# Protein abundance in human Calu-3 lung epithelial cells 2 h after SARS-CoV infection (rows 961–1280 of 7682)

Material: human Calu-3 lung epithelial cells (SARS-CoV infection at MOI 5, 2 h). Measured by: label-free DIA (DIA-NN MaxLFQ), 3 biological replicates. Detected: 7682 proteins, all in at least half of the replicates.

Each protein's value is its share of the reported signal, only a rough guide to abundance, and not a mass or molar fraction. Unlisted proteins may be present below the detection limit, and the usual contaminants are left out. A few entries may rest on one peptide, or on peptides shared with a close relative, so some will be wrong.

{"Gene": "LRRFIP1", "Share (ppm)": 170, "Seen in": "3/3"}
{"Gene": "PNPO", "Share (ppm)": 170, "Seen in": "3/3"}
{"Gene": "NSUN2", "Share (ppm)": 170, "Seen in": "3/3"}
{"Gene": "TECR", "Share (ppm)": 170, "Seen in": "3/3"}
{"Gene": "BAG2", "Share (ppm)": 170, "Seen in": "3/3"}
{"Gene": "COPZ1", "Share (ppm)": 170, "Seen in": "3/3"}
{"Gene": "MRPL37", "Share (ppm)": 170, "Seen in": "3/3"}
{"Gene": "GALE", "Share (ppm)": 170, "Seen in": "3/3"}
{"Gene": "EIF3L", "Share (ppm)": 170, "Seen in": "3/3"}
{"Gene": "ASNS", "Share (ppm)": 170, "Seen in": "3/3"}
{"Gene": "MAGT1", "Share (ppm)": 170, "Seen in": "3/3"}
{"Gene": "SUCLG2", "Share (ppm)": 170, "Seen in": "3/3"}
{"Gene": "INF2", "Share (ppm)": 170, "Seen in": "3/3"}
{"Gene": "NDUFA4", "Share (ppm)": 170, "Seen in": "3/3"}
{"Gene": "TNKS1BP1", "Share (ppm)": 170, "Seen in": "3/3"}
{"Gene": "TLN1", "Share (ppm)": 170, "Seen in": "3/3"}
{"Gene": "ARPC1A", "Share (ppm)": 170, "Seen in": "3/3"}
{"Gene": "CHLSN", "Share (ppm)": 170, "Seen in": "3/3"}
{"Gene": "MYDGF", "Share (ppm)": 170, "Seen in": "3/3"}
{"Gene": "TMEM205", "Share (ppm)": 170, "Seen in": "3/3"}
{"Gene": "SDHA", "Share (ppm)": 170, "Seen in": "3/3"}
{"Gene": "SAMM50", "Share (ppm)": 170, "Seen in": "3/3"}
{"Gene": "ACTL6A", "Share (ppm)": 170, "Seen in": "3/3"}
{"Gene": "RP1L1", "Share (ppm)": 170, "Seen in": "3/3"}
{"Gene": "SSRP1", "Share (ppm)": 170, "Seen in": "3/3"}
{"Gene": "RPL36AL", "Share (ppm)": 170, "Seen in": "2/3"}
{"Gene": "CNP", "Share (ppm)": 170, "Seen in": "3/3"}
{"Gene": "TMEM167A", "Share (ppm)": 170, "Seen in": "3/3"}
{"Gene": "NDRG1", "Share (ppm)": 170, "Seen in": "3/3"}
{"Gene": "NNMT", "Share (ppm)": 170, "Seen in": "3/3"}
{"Gene": "NDUFA9", "Share (ppm)": 170, "Seen in": "3/3"}
{"Gene": "CAT", "Share (ppm)": 170, "Seen in": "3/3"}
{"Gene": "EPCAM", "Share (ppm)": 170, "Seen in": "3/3"}
{"Gene": "KIF1A", "Share (ppm)": 170, "Seen in": "3/3"}
{"Gene": "H1-10", "Share (ppm)": 170, "Seen in": "3/3"}
{"Gene": "ME2", "Share (ppm)": 170, "Seen in": "3/3"}
{"Gene": "FXR1", "Share (ppm)": 170, "Seen in": "3/3"}
{"Gene": "PDXDC1", "Share (ppm)": 170, "Seen in": "3/3"}
{"Gene": "DDAH2", "Share (ppm)": 170, "Seen in": "3/3"}
{"Gene": "LGALS1", "Share (ppm)": 170, "Seen in": "3/3"}
{"Gene": "SLC35B2", "Share (ppm)": 170, "Seen in": "3/3"}
{"Gene": "UBFD1", "Share (ppm)": 170, "Seen in": "3/3"}
{"Gene": "HMOX2", "Share (ppm)": 170, "Seen in": "3/3"}
{"Gene": "XPO1", "Share (ppm)": 170, "Seen in": "3/3"}
{"Gene": "DDX1", "Share (ppm)": 170, "Seen in": "3/3"}
{"Gene": "LGMN", "Share (ppm)": 170, "Seen in": "3/3"}
{"Gene": "TMEM43", "Share (ppm)": 160, "Seen in": "3/3"}
{"Gene": "EIF4G2", "Share (ppm)": 160, "Seen in": "3/3"}
{"Gene": "REEP5", "Share (ppm)": 160, "Seen in": "3/3"}
{"Gene": "PRPF8", "Share (ppm)": 160, "Seen in": "3/3"}
{"Gene": "TCOF1", "Share (ppm)": 160, "Seen in": "3/3"}
{"Gene": "ACAD9", "Share (ppm)": 160, "Seen in": "3/3"}
{"Gene": "METAP1", "Share (ppm)": 160, "Seen in": "3/3"}
{"Gene": "FN1", "Share (ppm)": 160, "Seen in": "3/3"}
{"Gene": "ISYNA1", "Share (ppm)": 160, "Seen in": "3/3"}
{"Gene": "PKP3", "Share (ppm)": 160, "Seen in": "3/3"}
{"Gene": "RBM25", "Share (ppm)": 160, "Seen in": "3/3"}
{"Gene": "PRKAR2A", "Share (ppm)": 160, "Seen in": "3/3"}
{"Gene": "MISP", "Share (ppm)": 160, "Seen in": "3/3"}
{"Gene": "PREP", "Share (ppm)": 160, "Seen in": "3/3"}
{"Gene": "NSFL1C", "Share (ppm)": 160, "Seen in": "3/3"}
{"Gene": "RAB1B", "Share (ppm)": 160, "Seen in": "3/3"}
{"Gene": "SSR3", "Share (ppm)": 160, "Seen in": "3/3"}
{"Gene": "HADH", "Share (ppm)": 160, "Seen in": "3/3"}
{"Gene": "PPIL1", "Share (ppm)": 160, "Seen in": "3/3"}
{"Gene": "UQCRB", "Share (ppm)": 160, "Seen in": "3/3"}
{"Gene": "GSTM3", "Share (ppm)": 160, "Seen in": "3/3"}
{"Gene": "PSMB7", "Share (ppm)": 160, "Seen in": "3/3"}
{"Gene": "BID", "Share (ppm)": 160, "Seen in": "3/3"}
{"Gene": "CTSS", "Share (ppm)": 160, "Seen in": "3/3"}
{"Gene": "SUPT16H", "Share (ppm)": 160, "Seen in": "3/3"}
{"Gene": "FARSA", "Share (ppm)": 160, "Seen in": "3/3"}
{"Gene": "AK4", "Share (ppm)": 160, "Seen in": "3/3"}
{"Gene": "MTCH2", "Share (ppm)": 160, "Seen in": "3/3"}
{"Gene": "RAB5A", "Share (ppm)": 160, "Seen in": "3/3"}
{"Gene": "TUBB3", "Share (ppm)": 160, "Seen in": "3/3"}
{"Gene": "TESC", "Share (ppm)": 160, "Seen in": "3/3"}
{"Gene": "TMEM263", "Share (ppm)": 160, "Seen in": "3/3"}
{"Gene": "CARS1", "Share (ppm)": 160, "Seen in": "3/3"}
{"Gene": "SAR1B", "Share (ppm)": 160, "Seen in": "3/3"}
{"Gene": "ARL1", "Share (ppm)": 160, "Seen in": "3/3"}
{"Gene": "MTDH", "Share (ppm)": 160, "Seen in": "3/3"}
{"Gene": "DDAH1", "Share (ppm)": 160, "Seen in": "3/3"}
{"Gene": "MCCC2", "Share (ppm)": 160, "Seen in": "3/3"}
{"Gene": "PHF5A", "Share (ppm)": 160, "Seen in": "3/3"}
{"Gene": "BTF3L4", "Share (ppm)": 160, "Seen in": "3/3"}
{"Gene": "UBE2K", "Share (ppm)": 160, "Seen in": "3/3"}
{"Gene": "BRPF1", "Share (ppm)": 160, "Seen in": "3/3"}
{"Gene": "GOT1", "Share (ppm)": 160, "Seen in": "3/3"}
{"Gene": "MCM2", "Share (ppm)": 160, "Seen in": "3/3"}
{"Gene": "CBX3", "Share (ppm)": 160, "Seen in": "3/3"}
{"Gene": "PAWR", "Share (ppm)": 160, "Seen in": "3/3"}
{"Gene": "TTLL12", "Share (ppm)": 160, "Seen in": "3/3"}
{"Gene": "OCIAD2", "Share (ppm)": 160, "Seen in": "3/3"}
{"Gene": "GLOD4", "Share (ppm)": 160, "Seen in": "3/3"}
{"Gene": "CCDC154", "Share (ppm)": 160, "Seen in": "3/3"}
{"Gene": "HIBCH", "Share (ppm)": 160, "Seen in": "3/3"}
{"Gene": "RANGAP1", "Share (ppm)": 160, "Seen in": "3/3"}
{"Gene": "TMCO1", "Share (ppm)": 160, "Seen in": "3/3"}
{"Gene": "MYO1C", "Share (ppm)": 160, "Seen in": "3/3"}
{"Gene": "VPS4B", "Share (ppm)": 150, "Seen in": "3/3"}
{"Gene": "SNTB1", "Share (ppm)": 150, "Seen in": "3/3"}
{"Gene": "PSMB8", "Share (ppm)": 150, "Seen in": "3/3"}
{"Gene": "PAK2", "Share (ppm)": 150, "Seen in": "3/3"}
{"Gene": "CYB5B", "Share (ppm)": 150, "Seen in": "3/3"}
{"Gene": "OXSR1", "Share (ppm)": 150, "Seen in": "3/3"}
{"Gene": "PAFAH1B1", "Share (ppm)": 150, "Seen in": "3/3"}
{"Gene": "PRRC1", "Share (ppm)": 150, "Seen in": "3/3"}
{"Gene": "TMOD3", "Share (ppm)": 150, "Seen in": "3/3"}
{"Gene": "NCSTN", "Share (ppm)": 150, "Seen in": "3/3"}
{"Gene": "NIT2", "Share (ppm)": 150, "Seen in": "3/3"}
{"Gene": "PSMB5", "Share (ppm)": 150, "Seen in": "3/3"}
{"Gene": "DRG1", "Share (ppm)": 150, "Seen in": "3/3"}
{"Gene": "CTPS1", "Share (ppm)": 150, "Seen in": "3/3"}
{"Gene": "ARID1A", "Share (ppm)": 150, "Seen in": "3/3"}
{"Gene": "YBX3", "Share (ppm)": 150, "Seen in": "3/3"}
{"Gene": "PEA15", "Share (ppm)": 150, "Seen in": "3/3"}
{"Gene": "CNN2", "Share (ppm)": 150, "Seen in": "3/3"}
{"Gene": "LACTB2", "Share (ppm)": 150, "Seen in": "3/3"}
{"Gene": "SPATS2L", "Share (ppm)": 150, "Seen in": "3/3"}
{"Gene": "SYAP1", "Share (ppm)": 150, "Seen in": "3/3"}
{"Gene": "AP1B1", "Share (ppm)": 150, "Seen in": "3/3"}
{"Gene": "NDUFA13", "Share (ppm)": 150, "Seen in": "3/3"}
{"Gene": "DYNLRB1", "Share (ppm)": 150, "Seen in": "3/3"}
{"Gene": "ATP6V0D1", "Share (ppm)": 150, "Seen in": "3/3"}
{"Gene": "EML2", "Share (ppm)": 150, "Seen in": "3/3"}
{"Gene": "MAOB", "Share (ppm)": 150, "Seen in": "3/3"}
{"Gene": "MGST2", "Share (ppm)": 150, "Seen in": "3/3"}
{"Gene": "EIF3H", "Share (ppm)": 150, "Seen in": "3/3"}
{"Gene": "GCN1", "Share (ppm)": 150, "Seen in": "3/3"}
{"Gene": "TSPO", "Share (ppm)": 150, "Seen in": "3/3"}
{"Gene": "LAMB3", "Share (ppm)": 150, "Seen in": "3/3"}
{"Gene": "TOMM34", "Share (ppm)": 150, "Seen in": "3/3"}
{"Gene": "DTYMK", "Share (ppm)": 150, "Seen in": "3/3"}
{"Gene": "EIF5B", "Share (ppm)": 150, "Seen in": "3/3"}
{"Gene": "FAF2", "Share (ppm)": 150, "Seen in": "3/3"}
{"Gene": "IFI35", "Share (ppm)": 150, "Seen in": "3/3"}
{"Gene": "GART", "Share (ppm)": 150, "Seen in": "3/3"}
{"Gene": "GAR1", "Share (ppm)": 150, "Seen in": "3/3"}
{"Gene": "PSMD6", "Share (ppm)": 150, "Seen in": "3/3"}
{"Gene": "ATP5MJ", "Share (ppm)": 150, "Seen in": "3/3"}
{"Gene": "TUBB6", "Share (ppm)": 150, "Seen in": "3/3"}
{"Gene": "APMAP", "Share (ppm)": 150, "Seen in": "3/3"}
{"Gene": "OCLN", "Share (ppm)": 150, "Seen in": "3/3"}
{"Gene": "RAB14", "Share (ppm)": 150, "Seen in": "3/3"}
{"Gene": "SPR", "Share (ppm)": 150, "Seen in": "3/3"}
{"Gene": "SPP1", "Share (ppm)": 150, "Seen in": "3/3"}
{"Gene": "JRKL", "Share (ppm)": 150, "Seen in": "3/3"}
{"Gene": "DDT", "Share (ppm)": 150, "Seen in": "3/3"}
{"Gene": "EMC1", "Share (ppm)": 150, "Seen in": "3/3"}
{"Gene": "CSNK2B", "Share (ppm)": 150, "Seen in": "3/3"}
{"Gene": "HARS1", "Share (ppm)": 150, "Seen in": "3/3"}
{"Gene": "POFUT1", "Share (ppm)": 150, "Seen in": "3/3"}
{"Gene": "ALCAM", "Share (ppm)": 150, "Seen in": "3/3"}
{"Gene": "DENR", "Share (ppm)": 150, "Seen in": "3/3"}
{"Gene": "MRPL45", "Share (ppm)": 150, "Seen in": "3/3"}
{"Gene": "LONP1", "Share (ppm)": 150, "Seen in": "3/3"}
{"Gene": "SLC25A1", "Share (ppm)": 150, "Seen in": "3/3"}
{"Gene": "CRELD2", "Share (ppm)": 150, "Seen in": "3/3"}
{"Gene": "MTCH1", "Share (ppm)": 150, "Seen in": "3/3"}
{"Gene": "AP2S1", "Share (ppm)": 150, "Seen in": "3/3"}
{"Gene": "PLIN3", "Share (ppm)": 150, "Seen in": "3/3"}
{"Gene": "ARF6", "Share (ppm)": 150, "Seen in": "3/3"}
{"Gene": "USO1", "Share (ppm)": 150, "Seen in": "3/3"}
{"Gene": "CAD", "Share (ppm)": 150, "Seen in": "3/3"}
{"Gene": "SGTA", "Share (ppm)": 150, "Seen in": "3/3"}
{"Gene": "PGAM5", "Share (ppm)": 150, "Seen in": "3/3"}
{"Gene": "EIF3I", "Share (ppm)": 150, "Seen in": "3/3"}
{"Gene": "STAT3", "Share (ppm)": 150, "Seen in": "3/3"}
{"Gene": "GORASP2", "Share (ppm)": 150, "Seen in": "3/3"}
{"Gene": "SAP18", "Share (ppm)": 150, "Seen in": "3/3"}
{"Gene": "HLA-DRA", "Share (ppm)": 150, "Seen in": "3/3"}
{"Gene": "NUCB2", "Share (ppm)": 150, "Seen in": "3/3"}
{"Gene": "RAB2A", "Share (ppm)": 150, "Seen in": "3/3"}
{"Gene": "IGF2BP2", "Share (ppm)": 150, "Seen in": "3/3"}
{"Gene": "PMM2", "Share (ppm)": 150, "Seen in": "3/3"}
{"Gene": "LYPLA1", "Share (ppm)": 150, "Seen in": "3/3"}
{"Gene": "PACS1", "Share (ppm)": 150, "Seen in": "3/3"}
{"Gene": "CKAP5", "Share (ppm)": 150, "Seen in": "3/3"}
{"Gene": "ABCF1", "Share (ppm)": 150, "Seen in": "3/3"}
{"Gene": "LETM1", "Share (ppm)": 150, "Seen in": "3/3"}
{"Gene": "PSMD9", "Share (ppm)": 150, "Seen in": "3/3"}
{"Gene": "MCM7", "Share (ppm)": 150, "Seen in": "3/3"}
{"Gene": "DECR1", "Share (ppm)": 150, "Seen in": "3/3"}
{"Gene": "MRPL11", "Share (ppm)": 150, "Seen in": "3/3"}
{"Gene": "ZMPSTE24", "Share (ppm)": 150, "Seen in": "3/3"}
{"Gene": "GAA", "Share (ppm)": 150, "Seen in": "3/3"}
{"Gene": "DKC1", "Share (ppm)": 150, "Seen in": "3/3"}
{"Gene": "PLSCR1", "Share (ppm)": 140, "Seen in": "3/3"}
{"Gene": "SLFN5", "Share (ppm)": 140, "Seen in": "3/3"}
{"Gene": "RAB28", "Share (ppm)": 140, "Seen in": "3/3"}
{"Gene": "MYO1E", "Share (ppm)": 140, "Seen in": "3/3"}
{"Gene": "MCM3", "Share (ppm)": 140, "Seen in": "3/3"}
{"Gene": "SDC4", "Share (ppm)": 140, "Seen in": "3/3"}
{"Gene": "CGN", "Share (ppm)": 140, "Seen in": "3/3"}
{"Gene": "AP2A2", "Share (ppm)": 140, "Seen in": "3/3"}
{"Gene": "NDUFS1", "Share (ppm)": 140, "Seen in": "3/3"}
{"Gene": "STIM1", "Share (ppm)": 140, "Seen in": "3/3"}
{"Gene": "LUC7L2", "Share (ppm)": 140, "Seen in": "3/3"}
{"Gene": "LAMC2", "Share (ppm)": 140, "Seen in": "3/3"}
{"Gene": "NAT10", "Share (ppm)": 140, "Seen in": "3/3"}
{"Gene": "S100A16", "Share (ppm)": 140, "Seen in": "3/3"}
{"Gene": "MCCC1", "Share (ppm)": 140, "Seen in": "3/3"}
{"Gene": "CTSZ", "Share (ppm)": 140, "Seen in": "3/3"}
{"Gene": "DSP", "Share (ppm)": 140, "Seen in": "3/3"}
{"Gene": "AKR1A1", "Share (ppm)": 140, "Seen in": "3/3"}
{"Gene": "SDHB", "Share (ppm)": 140, "Seen in": "3/3"}
{"Gene": "PNPT1", "Share (ppm)": 140, "Seen in": "3/3"}
{"Gene": "SPINT2", "Share (ppm)": 140, "Seen in": "3/3"}
{"Gene": "PABPC1", "Share (ppm)": 140, "Seen in": "3/3"}
{"Gene": "NDUFB11", "Share (ppm)": 140, "Seen in": "3/3"}
{"Gene": "PSMB9", "Share (ppm)": 140, "Seen in": "3/3"}
{"Gene": "CNBP", "Share (ppm)": 140, "Seen in": "3/3"}
{"Gene": "HTATIP2", "Share (ppm)": 140, "Seen in": "3/3"}
{"Gene": "DNPH1", "Share (ppm)": 140, "Seen in": "3/3"}
{"Gene": "USP7", "Share (ppm)": 140, "Seen in": "3/3"}
{"Gene": "GNAI3", "Share (ppm)": 140, "Seen in": "3/3"}
{"Gene": "PPP1R7", "Share (ppm)": 140, "Seen in": "3/3"}
{"Gene": "RECQL", "Share (ppm)": 140, "Seen in": "3/3"}
{"Gene": "FLII", "Share (ppm)": 140, "Seen in": "3/3"}
{"Gene": "UBXN4", "Share (ppm)": 140, "Seen in": "3/3"}
{"Gene": "HSPBP1", "Share (ppm)": 140, "Seen in": "3/3"}
{"Gene": "DLAT", "Share (ppm)": 140, "Seen in": "3/3"}
{"Gene": "AP2A1", "Share (ppm)": 140, "Seen in": "3/3"}
{"Gene": "WDR43", "Share (ppm)": 140, "Seen in": "3/3"}
{"Gene": "STT3A", "Share (ppm)": 140, "Seen in": "3/3"}
{"Gene": "CIAPIN1", "Share (ppm)": 140, "Seen in": "3/3"}
{"Gene": "TRAM1", "Share (ppm)": 140, "Seen in": "3/3"}
{"Gene": "MCU", "Share (ppm)": 140, "Seen in": "3/3"}
{"Gene": "CYB5R1", "Share (ppm)": 140, "Seen in": "3/3"}
{"Gene": "CHMP2A", "Share (ppm)": 140, "Seen in": "3/3"}
{"Gene": "SNX12", "Share (ppm)": 140, "Seen in": "3/3"}
{"Gene": "SMARCE1", "Share (ppm)": 140, "Seen in": "3/3"}
{"Gene": "PSMB10", "Share (ppm)": 140, "Seen in": "3/3"}
{"Gene": "CHMP4A", "Share (ppm)": 140, "Seen in": "3/3"}
{"Gene": "SARS1", "Share (ppm)": 140, "Seen in": "3/3"}
{"Gene": "PDXK", "Share (ppm)": 140, "Seen in": "3/3"}
{"Gene": "MX1", "Share (ppm)": 140, "Seen in": "3/3"}
{"Gene": "FHL2", "Share (ppm)": 140, "Seen in": "3/3"}
{"Gene": "MAPK1", "Share (ppm)": 140, "Seen in": "3/3"}
{"Gene": "LAMP1", "Share (ppm)": 140, "Seen in": "3/3"}
{"Gene": "TWF2", "Share (ppm)": 140, "Seen in": "3/3"}
{"Gene": "TUBAL3", "Share (ppm)": 140, "Seen in": "3/3"}
{"Gene": "NUP98", "Share (ppm)": 140, "Seen in": "3/3"}
{"Gene": "POLR2H", "Share (ppm)": 140, "Seen in": "3/3"}
{"Gene": "UFM1", "Share (ppm)": 140, "Seen in": "3/3"}
{"Gene": "CSRP1", "Share (ppm)": 140, "Seen in": "3/3"}
{"Gene": "CNN3", "Share (ppm)": 140, "Seen in": "3/3"}
{"Gene": "SEC31A", "Share (ppm)": 140, "Seen in": "3/3"}
{"Gene": "TMEM165", "Share (ppm)": 140, "Seen in": "3/3"}
{"Gene": "NIBAN2", "Share (ppm)": 140, "Seen in": "3/3"}
{"Gene": "POR", "Share (ppm)": 140, "Seen in": "3/3"}
{"Gene": "PDAP1", "Share (ppm)": 140, "Seen in": "3/3"}
{"Gene": "PBDC1", "Share (ppm)": 140, "Seen in": "3/3"}
{"Gene": "ELOC", "Share (ppm)": 140, "Seen in": "3/3"}
{"Gene": "CYC1", "Share (ppm)": 140, "Seen in": "3/3"}
{"Gene": "RHOC", "Share (ppm)": 140, "Seen in": "3/3"}
{"Gene": "RRBP1", "Share (ppm)": 140, "Seen in": "3/3"}
{"Gene": "AGRN", "Share (ppm)": 140, "Seen in": "3/3"}
{"Gene": "GDA", "Share (ppm)": 140, "Seen in": "3/3"}
{"Gene": "TBC1D8B", "Share (ppm)": 140, "Seen in": "3/3"}
{"Gene": "GNPDA1", "Share (ppm)": 140, "Seen in": "3/3"}
{"Gene": "BLMH", "Share (ppm)": 130, "Seen in": "3/3"}
{"Gene": "PON2", "Share (ppm)": 130, "Seen in": "3/3"}
{"Gene": "PITPNB", "Share (ppm)": 130, "Seen in": "3/3"}
{"Gene": "LARP1", "Share (ppm)": 130, "Seen in": "3/3"}
{"Gene": "RAB21", "Share (ppm)": 130, "Seen in": "3/3"}
{"Gene": "UBE2Z", "Share (ppm)": 130, "Seen in": "3/3"}
{"Gene": "HUWE1", "Share (ppm)": 130, "Seen in": "3/3"}
{"Gene": "ARHGAP18", "Share (ppm)": 130, "Seen in": "3/3"}
{"Gene": "PURB", "Share (ppm)": 130, "Seen in": "3/3"}
{"Gene": "SCD", "Share (ppm)": 130, "Seen in": "3/3"}
{"Gene": "SCCPDH", "Share (ppm)": 130, "Seen in": "3/3"}
{"Gene": "MOGS", "Share (ppm)": 130, "Seen in": "3/3"}
{"Gene": "GYG1", "Share (ppm)": 130, "Seen in": "3/3"}
{"Gene": "DNAJA1", "Share (ppm)": 130, "Seen in": "3/3"}
{"Gene": "QSOX1", "Share (ppm)": 130, "Seen in": "3/3"}
{"Gene": "PUF60", "Share (ppm)": 130, "Seen in": "3/3"}
{"Gene": "LSM7", "Share (ppm)": 130, "Seen in": "3/3"}
{"Gene": "ABHD11", "Share (ppm)": 130, "Seen in": "3/3"}
{"Gene": "ANKS1B", "Share (ppm)": 130, "Seen in": "3/3"}
{"Gene": "ADAM9", "Share (ppm)": 130, "Seen in": "3/3"}
{"Gene": "ITGB4", "Share (ppm)": 130, "Seen in": "3/3"}
{"Gene": "DR1", "Share (ppm)": 130, "Seen in": "3/3"}
{"Gene": "PYCR1", "Share (ppm)": 130, "Seen in": "3/3"}
{"Gene": "GLB1", "Share (ppm)": 130, "Seen in": "3/3"}
{"Gene": "TMED4", "Share (ppm)": 130, "Seen in": "3/3"}
{"Gene": "UCHL5", "Share (ppm)": 130, "Seen in": "3/3"}
{"Gene": "MCM4", "Share (ppm)": 130, "Seen in": "3/3"}
{"Gene": "DPP3", "Share (ppm)": 130, "Seen in": "3/3"}
{"Gene": "SYNE2", "Share (ppm)": 130, "Seen in": "3/3"}
{"Gene": "OAS3", "Share (ppm)": 130, "Seen in": "3/3"}
{"Gene": "DDX46", "Share (ppm)": 130, "Seen in": "3/3"}
{"Gene": "WRNIP1", "Share (ppm)": 130, "Seen in": "3/3"}
{"Gene": "RPRD1B", "Share (ppm)": 130, "Seen in": "3/3"}
{"Gene": "BAX", "Share (ppm)": 130, "Seen in": "3/3"}
{"Gene": "RALA", "Share (ppm)": 130, "Seen in": "3/3"}
{"Gene": "OSBP", "Share (ppm)": 130, "Seen in": "3/3"}
{"Gene": "NDUFB10", "Share (ppm)": 130, "Seen in": "3/3"}
{"Gene": "XPNPEP1", "Share (ppm)": 130, "Seen in": "3/3"}
{"Gene": "CDK1", "Share (ppm)": 130, "Seen in": "3/3"}
{"Gene": "KLK6", "Share (ppm)": 130, "Seen in": "3/3"}
{"Gene": "STKLD1", "Share (ppm)": 130, "Seen in": "3/3"}
{"Gene": "ZNRD2", "Share (ppm)": 130, "Seen in": "3/3"}
{"Gene": "CACNG6", "Share (ppm)": 130, "Seen in": "3/3"}
{"Gene": "NDUFAB1", "Share (ppm)": 130, "Seen in": "3/3"}
{"Gene": "BOP1", "Share (ppm)": 130, "Seen in": "3/3"}
{"Gene": "FLOT2", "Share (ppm)": 130, "Seen in": "3/3"}
{"Gene": "HEXA", "Share (ppm)": 130, "Seen in": "3/3"}
{"Gene": "EIF1AX", "Share (ppm)": 130, "Seen in": "3/3"}
{"Gene": "WIPF2", "Share (ppm)": 130, "Seen in": "3/3"}
{"Gene": "G3BP2", "Share (ppm)": 130, "Seen in": "3/3"}
{"Gene": "TRA2A", "Share (ppm)": 130, "Seen in": "3/3"}
{"Gene": "TPP1", "Share (ppm)": 130, "Seen in": "3/3"}
{"Gene": "UQCRFS1", "Share (ppm)": 130, "Seen in": "3/3"}
{"Gene": "GGCT", "Share (ppm)": 130, "Seen in": "3/3"}
{"Gene": "DYNC1I2", "Share (ppm)": 130, "Seen in": "3/3"}
{"Gene": "ENOPH1", "Share (ppm)": 130, "Seen in": "3/3"}
{"Gene": "DNPEP", "Share (ppm)": 130, "Seen in": "3/3"}
{"Gene": "ATAD3A", "Share (ppm)": 130, "Seen in": "3/3"}